**Caenorhabditis elegans B0403.3 (Uncharacterized protein B0403.3)**

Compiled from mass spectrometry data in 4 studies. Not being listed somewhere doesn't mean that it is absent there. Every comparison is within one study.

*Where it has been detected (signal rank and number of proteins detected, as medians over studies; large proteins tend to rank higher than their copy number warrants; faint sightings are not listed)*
adult worm | rank 790 of 1900 (1 study)
whole organism | rank 2300 of 4200 (2 studies, 2100 to 2600)

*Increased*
adult day 10 vs adult day 1 — single whole adult Caenorhabditis elegans worms — 5.6× (n=10)
adult day 5 vs adult day 1 — single whole adult Caenorhabditis elegans worms — 4.3× (n=11)
day 15 vs day 1 of adulthood, wild type — whole adult C. elegans worms — 12× (n=4)

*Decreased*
mobility class C vs mobility class A — single whole aged Caenorhabditis elegans worms — 3× (n=10)
mobility class C vs mobility class B — single whole aged Caenorhabditis elegans worms — 2.9× (n=10)